**Folate species in human K562 cells after four days in low-folate medium**

Human K562 erythroleukemia cells were cultured for four days in medium with 100 nM folic acid and compared with cells kept in 2,000 nM folic acid. The experiment was run as a reverse time course, so all cultures were harvested together. Folate derivatives supply one-carbon units for purine and thymidylate synthesis and for methylation. Polyglutamate tails were stripped before measurement.

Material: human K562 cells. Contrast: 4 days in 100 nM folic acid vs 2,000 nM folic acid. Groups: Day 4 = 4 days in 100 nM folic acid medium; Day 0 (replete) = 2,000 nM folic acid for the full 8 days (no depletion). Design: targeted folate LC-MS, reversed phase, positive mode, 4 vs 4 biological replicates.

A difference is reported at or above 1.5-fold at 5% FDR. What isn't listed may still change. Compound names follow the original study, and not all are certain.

Of 6 compounds compared, none was higher and 2 lower in “Day 4” than in “Day 0 (replete)”.

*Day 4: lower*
Folic acid: 7×, 4/4 agree, q=0.003; 5-Methyltetrahydrofolate: 4.5×, 4/4 agree, q=0.04.

Folic acid and 5-methyltetrahydrofolate both fell four- to sevenfold. The other reduced folates did not reach significance, partly because one low-folate culture showed a weaker drop than the rest.